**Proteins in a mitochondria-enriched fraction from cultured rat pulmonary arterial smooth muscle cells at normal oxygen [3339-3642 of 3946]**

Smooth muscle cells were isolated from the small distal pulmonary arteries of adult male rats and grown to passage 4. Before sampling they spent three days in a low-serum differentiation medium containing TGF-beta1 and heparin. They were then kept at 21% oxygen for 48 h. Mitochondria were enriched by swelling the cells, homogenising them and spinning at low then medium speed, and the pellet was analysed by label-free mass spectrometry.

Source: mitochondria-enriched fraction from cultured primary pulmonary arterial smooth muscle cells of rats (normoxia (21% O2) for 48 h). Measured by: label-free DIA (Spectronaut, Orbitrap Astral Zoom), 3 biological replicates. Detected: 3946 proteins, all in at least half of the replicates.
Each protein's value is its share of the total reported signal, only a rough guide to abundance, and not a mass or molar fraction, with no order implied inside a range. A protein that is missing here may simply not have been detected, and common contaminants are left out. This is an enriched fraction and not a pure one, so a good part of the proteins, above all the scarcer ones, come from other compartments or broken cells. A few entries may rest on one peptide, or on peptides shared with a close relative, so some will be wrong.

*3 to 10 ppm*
- Aarsd1 Alanyl-tRNA editing protein Aarsd1: annotated in: cytoplasm
- Abca2 ATP-binding cassette sub-family A member 2: annotated in: endosome membrane and lysosome
- Abca5 Cholesterol transporter ABCA5: annotated in: lysosome and late endosome membrane
- Abca7 ATP-binding cassette sub-family A member 7: annotated in: cell membrane and Golgi
- Abhd14a Protein ABHD14A: annotated in: cytoplasm and membrane
- Abhd17c Alpha/beta hydrolase domain-containing protein 17C: annotated in: recycling endosome membrane and cell projection
- Abtb2 Ankyrin repeat and BTB/POZ domain-containing protein 2
- Ackr3 Atypical chemokine receptor 3: annotated in: cell membrane and early endosome
- Ada Adenosine deaminase: annotated in: cell membrane and cell junction
- Adcy5 Adenylate cyclase type 5: annotated in: cell membrane and cell projection
- Agrn Agrin: annotated in: synapse and cell membrane
- Akap13 A-kinase anchor protein 13: annotated in: cytoplasm and cytosol
- Akap5 A-kinase anchor protein 5: annotated in: postsynaptic recycling endosome membrane and cell projection
- Alas1 5-aminolevulinate synthase, non-specific, mitochondrial: annotated in: mitochondrion
- Alkbh5 RNA demethylase ALKBH5: annotated in: nucleus
- Alox5ap Arachidonate 5-lipoxygenase-activating protein: annotated in: nucleus and endoplasmic reticulum
- Als2 Alsin
- Amotl2 Angiomotin-like protein 2: annotated in: recycling endosome and cytoplasm
- Anks3 Ankyrin repeat and SAM domain-containing protein 3: annotated in: cell projection and cilium
- Anp32e Acidic leucine-rich nuclear phosphoprotein 32 family member E: annotated in: cytoplasm and nucleus
- Apba1 Amyloid-beta A4 precursor protein-binding family A member 1: annotated in: cytoplasm and perinuclear region
- Arf2 ADP-ribosylation factor 2: annotated in: Golgi
- Arhgap24 Rho GTPase-activating protein 24: annotated in: cytoplasm and cytoskeleton
- Arl2bp ADP-ribosylation factor-like protein 2-binding protein: annotated in: cytoplasm and mitochondrion
- Armt1 Damage-control phosphatase ARMT1
- Arrb1 Beta-arrestin-1: annotated in: cytoplasm and nucleus
- Azi2 5-azacytidine-induced protein 2: annotated in: cytoplasm
- B4galt3 Beta-1,4-galactosyltransferase 3: annotated in: Golgi
- B9d1 B9 domain-containing protein 1: annotated in: cytoplasm and cytoskeleton
- Bcar3 Breast cancer anti-estrogen resistance protein 3 homolog: annotated in: cytoplasm and cell junction
- Bid BH3-interacting domain death agonist: annotated in: cytoplasm and mitochondrion
- Bloc1s1 Biogenesis of lysosome-related organelles complex 1 subunit 1: annotated in: mitochondrion and cytoplasm
- Blzf1 Golgin-45: annotated in: Golgi
- Bmpr1a Bone morphogenetic protein receptor type-1A: annotated in: cell membrane and cell surface
- Ca1 Carbonic anhydrase 1: annotated in: cytoplasm
- Ca4 Carbonic anhydrase 4: annotated in: cell membrane
- Cacna1c Voltage-dependent L-type calcium channel subunit alpha-1C: annotated in: cell membrane and sarcolemma
- Cacul1 CDK2-associated and cullin domain-containing protein 1
- Casp12 Caspase-12
- Castor1 Cytosolic arginine sensor for mTORC1 subunit 1: annotated in: cytoplasm and cytosol
- Ccdc8 Coiled-coil domain-containing protein 8: annotated in: cytoplasm and cytoskeleton
- Ccdc91 Coiled-coil domain-containing protein 91: annotated in: membrane and Golgi
- Ccn5 CCN family member 5: annotated in: secreted
- Ccnd1 G1/S-specific cyclin-D1: annotated in: nucleus and cytoplasm
- Cd38 ADP-ribosyl cyclase/cyclic ADP-ribose hydrolase 1: annotated in: cell membrane
- Cdc123 Translation initiation factor eIF2 assembly protein: annotated in: cytoplasm
- Cdc42ep2 Cdc42 effector protein 2: annotated in: endomembrane system and cytoplasm
- Cdk12 Cyclin-dependent kinase 12: annotated in: nucleus
- Cdk17 Cyclin-dependent kinase 17
- Cdk2 Cyclin-dependent kinase 2: annotated in: cytoplasm and cytoskeleton
- Cdk5rap2 CDK5 regulatory subunit-associated protein 2: annotated in: cytoplasm and cytoskeleton
- Cebpb CCAAT/enhancer-binding protein beta: annotated in: nucleus and cytoplasm
- Cep83 Centrosomal protein of 83 kDa: annotated in: cytoplasm and cytoskeleton
- Cgrrf1 Cell growth regulator with RING finger domain protein 1: annotated in: nucleus and endoplasmic reticulum
- Chac2 Putative glutathione-specific gamma-glutamylcyclotransferase 2: annotated in: cytoplasm and cytosol
- Chd8 Chromodomain-helicase-DNA-binding protein 8: annotated in: nucleus
- Chtop Chromatin target of PRMT1 protein: annotated in: nucleus and nucleolus
- Ckmt1 Creatine kinase U-type, mitochondrial: annotated in: mitochondrion
- Clic2 Chloride intracellular channel protein 2: annotated in: cytoplasm and membrane
- Clp1 Polyribonucleotide 5'-hydroxyl-kinase Clp1: annotated in: nucleus
- Cltrn Collectrin: annotated in: cell membrane
- Commd3 COMM domain-containing protein 3: annotated in: cytoplasm and nucleus
- Cops8 COP9 signalosome complex subunit 8: annotated in: cytoplasm and nucleus
- Coro6 Coronin-6
- Cpsf4 Cleavage and polyadenylation specificity factor subunit 4: annotated in: nucleus
- Cptp Ceramide-1-phosphate transfer protein: annotated in: cytoplasm and cytosol
- Crbn Protein cereblon: annotated in: cytoplasm and nucleus
- Crlf2 Cytokine receptor-like factor 2: annotated in: membrane
- Csf1 Macrophage colony-stimulating factor 1: annotated in: cell membrane and secreted
- Csnk1g1 Casein kinase I isoform gamma-1: annotated in: cytoplasm
- Ctnnbl1 Beta-catenin-like protein 1: annotated in: nucleus
- Cwc15 Spliceosome-associated protein CWC15 homolog: annotated in: nucleus
- Cyp3a1/Cyp3a2 Cytochrome P450 3A1: annotated in: endoplasmic reticulum and microsome membrane
- Cyp7b1 25-hydroxycholesterol 7-alpha-hydroxylase: annotated in: endoplasmic reticulum and microsome membrane
- Czib CXXC motif containing zinc binding protein
- Dcaf17 DDB1- and CUL4-associated factor 17: annotated in: membrane and nucleus
- Dcbld2 Discoidin, CUB and LCCL domain-containing protein 2: annotated in: membrane
- Dclk1 Serine/threonine-protein kinase DCLK1
- Dcps m7GpppX diphosphatase: annotated in: cytoplasm and nucleus
- Dcun1d5 DCN1-like protein 5: annotated in: nucleus and cytoplasm
- Def8 Differentially expressed in FDCP 8 homolog
- Desi1 Desumoylating isopeptidase 1: annotated in: cytoplasm and nucleus
- Dhrs7c Dehydrogenase/reductase SDR family member 7C: annotated in: sarcoplasmic reticulum membrane
- Dnajb9 DnaJ homolog subfamily B member 9: annotated in: endoplasmic reticulum
- Dnajc14 DnaJ homolog subfamily C member 14: annotated in: endoplasmic reticulum
- Dnm1 Dynamin-1: annotated in: cytoplasmic vesicle and clathrin-coated vesicle
- Dock9 Dedicator of cytokinesis protein 9: annotated in: endomembrane system
- Dtnbp1 Dysbindin: annotated in: cytoplasm and cytoplasmic vesicle membrane
- Ednra Endothelin-1 receptor: annotated in: cell membrane
- Eef2k Eukaryotic elongation factor 2 kinase
- Elp6 Elongator complex protein 6: annotated in: cytoplasm and nucleus
- Ercc3 General transcription and DNA repair factor IIH helicase/translocase subunit XPB: annotated in: nucleus
- Ereg Proepiregulin: annotated in: secreted and extracellular space
- F11r Junctional adhesion molecule A: annotated in: cell junction and tight junction
- Fbxo9 F-box only protein 9: annotated in: cytoplasm
- Fbxw8 F-box/WD repeat-containing protein 8: annotated in: cytoplasm and perinuclear region
- Fem1b Protein fem-1 homolog B: annotated in: cytoplasm and nucleus
- Fgf1 Fibroblast growth factor 1: annotated in: secreted and cytoplasm
- Fhip1b FHF complex subunit HOOK-interacting protein 1B
- Fnta Protein farnesyltransferase/geranylgeranyltransferase type-1 subunit alpha
- Frk Tyrosine-protein kinase FRK: annotated in: cytoplasm and nucleus
- Fsaf1 40S small subunit processome assembly factor 1: annotated in: chromosome and nucleus
- Fstl3 Follistatin-related protein 3: annotated in: secreted and nucleus
- Gba2 Non-lysosomal glucosylceramidase: annotated in: endoplasmic reticulum and Golgi
- Gfap Glial fibrillary acidic protein: annotated in: cytoplasm
- Ggh Gamma-glutamyl hydrolase: annotated in: secreted and extracellular space
- Gle1 mRNA export factor GLE1: annotated in: nucleus and cytoplasm
- Glmp Glycosylated lysosomal membrane protein: annotated in: lysosome
- Glrx Glutaredoxin-1: annotated in: cytoplasm
- Glrx2 Glutaredoxin-2, mitochondrial: annotated in: mitochondrion and nucleus
- Gls2 Glutaminase liver isoform, mitochondrial: annotated in: mitochondrion
- Gpn3 GPN-loop GTPase 3
- Grwd1 Glutamate-rich WD repeat-containing protein 1: annotated in: nucleus and nucleolus
- Gstm1 Glutathione S-transferase Mu 1: annotated in: cytoplasm
- Gtf2h3 General transcription factor IIH subunit 3: annotated in: nucleus
- Gtpbp8 GTP-binding protein 8
- Gucy1a1 Guanylate cyclase soluble subunit alpha-1: annotated in: cytoplasm
- Hace1 E3 ubiquitin-protein ligase HACE1: annotated in: Golgi and cytoplasm
- Hdac7 Histone deacetylase 7: annotated in: nucleus and cytoplasm
- Hpdl 4-hydroxyphenylpyruvate dioxygenase-like protein: annotated in: mitochondrion
- Hps6 BLOC-2 complex member HPS6: annotated in: microsome membrane and cytoplasm
- Hpse Heparanase: annotated in: lysosome and secreted
- Ifrd1 Interferon-related developmental regulator 1: annotated in: cytoplasm and cell membrane
- Ift56 Intraflagellar transport protein 56: annotated in: cell projection and cilium
- Il1r1 Interleukin-1 receptor type 1: annotated in: membrane and cell membrane
- Il4r Interleukin-4 receptor subunit alpha: annotated in: cell membrane and secreted
- Inhba Inhibin beta A chain: annotated in: secreted
- Inpp4a Inositol polyphosphate-4-phosphatase type I A: annotated in: early endosome membrane and recycling endosome membrane
- Ints12 Integrator complex subunit 12: annotated in: nucleus
- Ip6k1 Inositol hexakisphosphate kinase 1: annotated in: cytoplasm and nucleus
- Isy1 Pre-mRNA-splicing factor ISY1 homolog: annotated in: nucleus
- Isyna1 Inositol-3-phosphate synthase 1: annotated in: cytoplasm
- Iws1 Protein IWS1 homolog: annotated in: nucleus
- Kcnk6 Potassium channel subfamily K member 6: annotated in: late endosome membrane and lysosome
- Kcnmb1 Calcium-activated potassium channel subunit beta-1: annotated in: membrane
- Kifbp KIF-binding protein: annotated in: cytoplasm and cytoskeleton
- Leo1 RNA polymerase-associated protein LEO1: annotated in: nucleus
- Lgmn Legumain: annotated in: lysosome
- Limd1 LIM domain-containing protein 1: annotated in: cytoplasm and nucleus
- Lrp4 Low-density lipoprotein receptor-related protein 4: annotated in: cell membrane
- Lrrtm3 Leucine-rich repeat transmembrane neuronal protein 3: annotated in: cell membrane and postsynaptic cell membrane
- Ltap1 Protein C1orf43 homolog: annotated in: membrane and Golgi
- Lyar Cell growth-regulating nucleolar protein: annotated in: nucleus and nucleolus
- Maco1 Macoilin: annotated in: rough endoplasmic reticulum membrane and nucleus
- Man2c1 Alpha-mannosidase 2C1: annotated in: cytoplasm
- Map2k5 Dual specificity mitogen-activated protein kinase kinase 5: annotated in: cytoplasm and cytosol
- Map2k7 Dual specificity mitogen-activated protein kinase kinase 7: annotated in: nucleus and cytoplasm
- Mapk7 Mitogen-activated protein kinase 7: annotated in: cytoplasm and nucleus
- Med23 Mediator of RNA polymerase II transcription subunit 23: annotated in: nucleus
- Mettl25b Methyltransferase-like protein 25B: annotated in: membrane
- Mfsd14b Hippocampus abundant transcript-like protein 1: annotated in: membrane
- Micall1 MICAL-like protein 1: annotated in: recycling endosome membrane and late endosome membrane
- Mif4gd MIF4G domain-containing protein: annotated in: cytoplasm and nucleus
- Mknk1 MAP kinase-interacting serine/threonine-protein kinase 1
- Mpp7 MAGUK p55 subfamily member 7: annotated in: membrane and lateral cell membrane
- Mterf4 Transcription termination factor 4, mitochondrial: annotated in: mitochondrion
- Mvd Diphosphomevalonate decarboxylase: annotated in: cytoplasm
- Myo10 Unconventional myosin-X: annotated in: cytoplasm and cytosol
- Nacc1 Nucleus accumbens-associated protein 1: annotated in: nucleus and cytoplasm
- Nasp Nuclear autoantigenic sperm protein: annotated in: cytoplasm and nucleus
- Nat1 Arylamine N-acetyltransferase 1: annotated in: cytoplasm
- Ndel1 Nuclear distribution protein nudE-like 1: annotated in: cytoplasm and cytoskeleton
- Nek8 Serine/threonine-protein kinase Nek8: annotated in: cytoplasm and cytoskeleton
- Nf2 Merlin: annotated in: cell membrane and cell projection
- Nfatc3 Nuclear factor of activated T-cells, cytoplasmic 3: annotated in: cytoplasm and nucleus
- Nfkbib NF-kappa-B inhibitor beta: annotated in: cytoplasm and nucleus
- Nr2c2 Nuclear receptor subfamily 2 group C member 2: annotated in: nucleus
- Nrp2 Neuropilin-2: annotated in: membrane
- Nsa2 Ribosome biogenesis protein NSA2 homolog: annotated in: nucleus and nucleolus
- Nsmce1 Non-structural maintenance of chromosomes element 1 homolog: annotated in: nucleus and chromosome
- Nudt4 Diphosphoinositol polyphosphate phosphohydrolase 2: annotated in: cytoplasm
- Oasl2 2'-5'-oligoadenylate synthase-like protein 2
- Ocrl Inositol polyphosphate 5-phosphatase OCRL: annotated in: cytoplasmic vesicle and phagosome membrane
- Odf2 Outer dense fiber protein 2: annotated in: cytoplasm and cytoskeleton
- Ogfr Opioid growth factor receptor: annotated in: cytoplasm and perinuclear region
- Olfml3 Olfactomedin-like protein 3: annotated in: secreted
- Osmr Oncostatin-M-specific receptor subunit beta: annotated in: membrane
- Osr1 Protein odd-skipped-related 1: annotated in: nucleus
- Padi2 Protein-arginine deiminase type-2: annotated in: cytoplasm
- Pafah2 Platelet-activating factor acetylhydrolase 2, cytoplasmic: annotated in: microsome membrane and mitochondrion
- Parm1 Prostate androgen-regulated mucin-like protein 1 homolog: annotated in: cell membrane and Golgi
- Pdgfd Platelet-derived growth factor D: annotated in: secreted
- Pdlim2 PDZ and LIM domain protein 2: annotated in: cytoplasm and cytoskeleton
- Pex12 Peroxisome assembly protein 12: annotated in: peroxisome
- Pex13 Peroxisomal membrane protein PEX13: annotated in: peroxisome
- Phaf1 Phagosome assembly factor 1: annotated in: cytoplasm and preautophagosomal structure
- Phrf1 PHD and RING finger domain-containing protein 1
- Pigl N-acetylglucosaminyl-phosphatidylinositol de-N-acetylase: annotated in: endoplasmic reticulum
- Pih1d1 PIH1 domain-containing protein 1: annotated in: nucleus
- Pik3ca Phosphatidylinositol 4,5-bisphosphate 3-kinase catalytic subunit alpha isoform
- Pip5k1c Phosphatidylinositol 4-phosphate 5-kinase type-1 gamma: annotated in: cell membrane and endomembrane system
- Pklr Pyruvate kinase PKLR
- Plcb4 1-phosphatidylinositol 4,5-bisphosphate phosphodiesterase beta-4: annotated in: cell membrane
- Plpp6 Polyisoprenoid diphosphate/phosphate phosphohydrolase PLPP6: annotated in: endoplasmic reticulum and nucleus
- Podxl Podocalyxin: annotated in: apical cell membrane and cell projection
- Polr1h DNA-directed RNA polymerase I subunit RPA12: annotated in: nucleus and nucleolus
- Polr2m DNA-directed RNA polymerase II subunit GRINL1A: annotated in: nucleus
- Pomk Protein O-mannose kinase: annotated in: endoplasmic reticulum
- Ppp2r2d Serine/threonine-protein phosphatase 2A 55 kDa regulatory subunit B delta isoform: annotated in: cytoplasm
- Ppp3cb Serine/threonine-protein phosphatase 2B catalytic subunit beta isoform: annotated in: cytoplasm
- Prag1 Inactive tyrosine-protein kinase PRAG1: annotated in: cytoplasm and nucleus
- Prickle2 Prickle-like protein 2
- Prkd2 Serine/threonine-protein kinase D2: annotated in: cytoplasm and cell membrane
- Ptcd1 Pentatricopeptide repeat-containing protein 1, mitochondrial: annotated in: mitochondrion
- Ptpn6 Tyrosine-protein phosphatase non-receptor type 6: annotated in: cytoplasm and nucleus
- Pus1 Pseudouridylate synthase 1 homolog: annotated in: nucleus and cytoplasm
- Q5RKH3 Uncharacterized protein KIAA1143 homolog
- Q6P6G2 Bombesin receptor-activated protein C6orf89 homolog: annotated in: Golgi and cytoplasm
- Rab11fip1 Rab11 family-interacting protein 1: annotated in: recycling endosome and cytoplasmic vesicle
- Ralgapa2 Ral GTPase-activating protein subunit alpha-2: annotated in: cytoplasm
- Rbck1 RanBP-type and C3HC4-type zinc finger-containing protein 1
- Rdh16 Retinol dehydrogenase 16: annotated in: microsome membrane and endoplasmic reticulum
- Rfx2 DNA-binding protein RFX2: annotated in: nucleus and cytoplasm
- Rhbdd3 Rhomboid domain-containing protein 3: annotated in: membrane
- Ric8b Chaperone Ric-8B: annotated in: cytoplasm and cell cortex
- Riox2 Ribosomal oxygenase 2: annotated in: nucleus and nucleolus
- Rnf130 E3 ubiquitin-protein ligase RNF130: annotated in: membrane and cytoplasm
- Rnf141 RING finger protein 141: annotated in: membrane
- Rnpc3 RNA-binding region-containing protein 3: annotated in: nucleus
- Rrp15 RRP15-like protein
- Sbno1 Protein strawberry notch homolog 1: annotated in: nucleus
- Scrn2 Secernin-2
- Sdc3 Syndecan-3: annotated in: cell membrane
- Sdhaf2 Succinate dehydrogenase assembly factor 2, mitochondrial: annotated in: mitochondrion
- Selenof Selenoprotein F: annotated in: endoplasmic reticulum
- Senp7 Sentrin-specific protease 7: annotated in: cytoplasm
- Serpina3l Serine protease inhibitor A3L: annotated in: secreted
- Serpinb5 Serpin B5: annotated in: secreted and extracellular space
- Sfswap Splicing factor, suppressor of white-apricot homolog: annotated in: nucleus
- Sgf29 SAGA-associated factor 29: annotated in: nucleus
- Sgms2 Phosphatidylcholine:ceramide cholinephosphotransferase 2: annotated in: cell membrane and Golgi
- Sh2b1 SH2B adapter protein 1: annotated in: cytoplasm and membrane
- Sharpin Sharpin: annotated in: cytoplasm and synapse
- Slc25a38 Mitochondrial glycine transporter: annotated in: mitochondrion
- Slc2a8 Solute carrier family 2, facilitated glucose transporter member 8: annotated in: cell membrane and cytoplasmic vesicle membrane
- Slc36a1 Proton-coupled amino acid transporter 1: annotated in: cell membrane and apical cell membrane
- Slc38a1 Sodium-coupled neutral amino acid symporter 1: annotated in: cell membrane
- Slc38a9 Neutral amino acid transporter 9: annotated in: lysosome and late endosome membrane
- Slc47a1 Multidrug and toxin extrusion protein 1: annotated in: cell membrane and apical cell membrane
- Slc5a11 Sodium/myo-inositol cotransporter 2: annotated in: membrane and apical cell membrane
- Smad1 Mothers against decapentaplegic homolog 1: annotated in: cytoplasm and nucleus
- Smarcd2 SWI/SNF-related matrix-associated actin-dependent regulator of chromatin subfamily D member 2: annotated in: nucleus
- Smg9 Nonsense-mediated mRNA decay factor SMG9
- Smim20 Small integral membrane protein 20: annotated in: mitochondrion and secreted
- Snapin SNARE-associated protein Snapin: annotated in: membrane and cytoplasm
- Snupn Snurportin-1: annotated in: nucleus and cytoplasm
- Snx16 Sorting nexin-16: annotated in: early endosome membrane and late endosome membrane
- Spin1 Spindlin-1: annotated in: nucleus and nucleolus
- Srebf1 Sterol regulatory element-binding protein 1: annotated in: endoplasmic reticulum and Golgi
- Srek1 Splicing regulatory glutamine/lysine-rich protein 1: annotated in: nucleus
- Srr Serine racemase
- Stau2 Double-stranded RNA-binding protein Staufen homolog 2: annotated in: nucleus and nucleolus
- Stn1 CST complex subunit STN1: annotated in: nucleus and chromosome
- Strbp Spermatid perinuclear RNA-binding protein: annotated in: cytoplasm
- Sult1c2a Sulfotransferase 1C2A: annotated in: cytoplasm and lysosome
- Svep1 Sushi, von Willebrand factor type A, EGF and pentraxin domain-containing protein 1: annotated in: secreted and nucleus
- Synj2 Synaptojanin-2: annotated in: cytoplasm and cell membrane
- Synrg Synergin gamma: annotated in: cytoplasm and Golgi
- Syt11 Synaptotagmin-11: annotated in: cytoplasmic vesicle membrane and perikaryon
- Tab2 TGF-beta-activated kinase 1 and MAP3K7-binding protein 2: annotated in: membrane and endosome membrane
- Taf9 Transcription initiation factor TFIID subunit 9: annotated in: nucleus
- Taok3 Serine/threonine-protein kinase TAO3: annotated in: cytoplasm and cell membrane
- Tbc1d12 TBC1 domain family member 12: annotated in: endosome
- Tbpl2 TATA box-binding protein-like 2: annotated in: cytoplasm and nucleus
- Tctn2 Tectonic-2: annotated in: membrane and cytoplasm
- Tdp1 Tyrosyl-DNA phosphodiesterase 1: annotated in: nucleus and cytoplasm
- Tenm2 Teneurin-2: annotated in: cell membrane and presynaptic cell membrane
- Tep1 Telomerase protein component 1: annotated in: nucleus and chromosome
- Tgfb1 Transforming growth factor beta-1 proprotein: annotated in: secreted and extracellular space
- Them4 Acyl-coenzyme A thioesterase THEM4: annotated in: cell membrane and cell projection
- Them6 Protein THEM6: annotated in: secreted
- Tle3 Transducin-like enhancer protein 3: annotated in: nucleus
- Tmem132a Transmembrane protein 132A: annotated in: Golgi and endoplasmic reticulum
- Tmem38b Trimeric intracellular cation channel type B: annotated in: endoplasmic reticulum
- Tmem67 Meckelin: annotated in: cell membrane and endoplasmic reticulum
- Tnfrsf1a Tumor necrosis factor receptor superfamily member 1A: annotated in: cell membrane and Golgi
- Tnk2 Activated CDC42 kinase 1: annotated in: cell membrane and nucleus
- Tnni1 Troponin I, slow skeletal muscle
- Tox4 TOX high mobility group box family member 4: annotated in: nucleus and chromosome
- Trim35 E3 ubiquitin-protein ligase TRIM35: annotated in: cytoplasm and nucleus
- Trpc3 Short transient receptor potential channel 3: annotated in: cell membrane
- Trub2 Pseudouridylate synthase TRUB2, mitochondrial: annotated in: mitochondrion
- Tsc22d1 TSC22 domain family protein 1: annotated in: cytoplasm and nucleus
- Tsc22d4 TSC22 domain family protein 4: annotated in: nucleus and cytoplasm
- Tsnax Translin-associated protein X: annotated in: cytoplasm and perinuclear region
- Tssc4 U5 small nuclear ribonucleoprotein TSSC4: annotated in: nucleus and cytoplasm
- Ube2f NEDD8-conjugating enzyme UBE2F
- Ube2g1 Ubiquitin-conjugating enzyme E2 G1
- Ubl3 Ubiquitin-like protein 3: annotated in: cell membrane
- Ugcg Ceramide glucosyltransferase: annotated in: Golgi
- Ugt1a7 UDP-glucuronosyltransferase 1A7: annotated in: endoplasmic reticulum
- Uimc1 BRCA1-A complex subunit RAP80: annotated in: nucleus
- Ulk3 Serine/threonine-protein kinase ULK3: annotated in: cytoplasm
- Usp48 Ubiquitin carboxyl-terminal hydrolase 48: annotated in: cytoplasm and nucleus
- Utp25 U3 small nucleolar RNA-associated protein 25 homolog: annotated in: nucleus and nucleolus
- Vipas39 Spermatogenesis-defective protein 39 homolog: annotated in: cytoplasm and cytoplasmic vesicle
- Wbp4 WW domain-binding protein 4: annotated in: nucleus
- Xylt1 Xylosyltransferase 1: annotated in: Golgi
- Zc3h18 Zinc finger CCCH domain-containing protein 18: annotated in: nucleus
- Zhx1 Zinc fingers and homeoboxes protein 1: annotated in: nucleus
- Zhx3 Zinc fingers and homeoboxes protein 3: annotated in: cytoplasm and nucleus
- Zmat3 Zinc finger matrin-type protein 3: annotated in: nucleus and nucleolus
- Znf260 Zinc finger protein 260: annotated in: nucleus
- Znf622 Cytoplasmic 60S subunit biogenesis factor ZNF622: annotated in: cytoplasm and nucleus